**Nuclear polyadenylated RNA-binding protein nab2 (nab2) in Schizosaccharomyces pombe**

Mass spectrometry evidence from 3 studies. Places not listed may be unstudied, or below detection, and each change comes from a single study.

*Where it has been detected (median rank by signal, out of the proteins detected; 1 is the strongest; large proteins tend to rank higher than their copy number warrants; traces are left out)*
* cultured cells [#2200 of 3600 (1 study)]

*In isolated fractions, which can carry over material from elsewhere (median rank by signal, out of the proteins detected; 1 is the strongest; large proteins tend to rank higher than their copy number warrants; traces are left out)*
* cultured cells, culture medium [#660 of 2800 (1 study)]

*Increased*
* phosphate-free medium for 24 h vs before starvation, in Schizosaccharomyces pombe whole-cell lysates: 1.3-fold

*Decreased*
* phosphate starvation for 12 h vs phosphate-replete medium, in culture medium of Schizosaccharomyces pombe cells grown in defined synthetic medium for 12 h: 2.3-fold (n=3)